Title: Gallus gallus RRAGC – Ras-related GTP-binding protein

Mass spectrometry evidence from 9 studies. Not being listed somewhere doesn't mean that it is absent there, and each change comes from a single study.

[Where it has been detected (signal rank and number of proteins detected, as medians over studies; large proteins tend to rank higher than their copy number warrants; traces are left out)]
  chondrogenic micromass culture | no. 1700 of 5900 (1 study)
  bursa of Fabricius (Gallus gallus with Reticuloendotheliosis virus) | no. 2100 of 5600 (1 study)
  embryonic fibroblasts | no. 1400 of 2300 (1 study)
  brain | no. 2400 of 6300 (1 study)
  midbrain | no. 2600 of 5800 (1 study)
  DT40 cells | no. 2600 of 5100 (2 studies, 2400 to 2800)
  liver | no. 3400 of 5300 (1 study)

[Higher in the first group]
  day 15 vs day 1 of chondrogenic culture, in chondrogenic micromass cultures from chicken embryonic limb bud chondroprogenitor cells: 1.5× (n=3)

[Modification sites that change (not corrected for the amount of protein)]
  S105 phosphorylation (A0A1D5PLJ0): 4 h incubation at 37.8 °C vs diapause, in chicken embryos (blastoderm): 1.5× lower (n=3)
  S392+S395 phosphorylation (A0A1D5PLJ0): cold storage at 16 °C for 1 day vs fresh, in chicken embryos (blastoderm): 3.2× higher (n=3)
  S392+S395 phosphorylation (A0A1D5PLJ0): diapause (cold storage at 16 °C for about a week) vs fresh, in chicken embryos (blastoderm): 2.5× higher (n=3)
  S392+S395 phosphorylation (A0A1D5PLJ0): 4 h incubation at 37.8 °C vs diapause, in chicken embryos (blastoderm): 2× lower (n=3)